Title: Equus caballus ATOSA (Isoform of A0A3Q2IA87, Atos homolog A)

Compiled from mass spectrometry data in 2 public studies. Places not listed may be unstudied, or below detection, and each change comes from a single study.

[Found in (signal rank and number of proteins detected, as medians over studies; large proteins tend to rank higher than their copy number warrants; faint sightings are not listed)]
- left ventricle  #760 of 2700 (1 study)
- right atrium  #910 of 3000 (1 study)
- left atrium  #980 of 3100 (1 study)
- myofibroblasts  #1900 of 3200 (1 study)